Mus musculus Neurog2 Neurogenin-2

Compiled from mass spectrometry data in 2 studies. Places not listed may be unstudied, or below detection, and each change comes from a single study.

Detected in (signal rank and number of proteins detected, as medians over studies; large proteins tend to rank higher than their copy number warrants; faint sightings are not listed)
• forearm bone; rank 1900 of 6400 (1 study)
• femur; rank 2100 of 6200 (1 study)
• pelvis; rank 2100 of 6100 (1 study)

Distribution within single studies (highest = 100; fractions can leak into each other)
• fractions of neural stem cells: nucleus 100, whole 41, cytosol 30

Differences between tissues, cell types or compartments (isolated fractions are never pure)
• nucleus vs whole cell input, in mouse neural stem cells: 2.5× higher (n=4)
• nucleus vs cytosol, in mouse neural stem cells: 3× higher (n=4)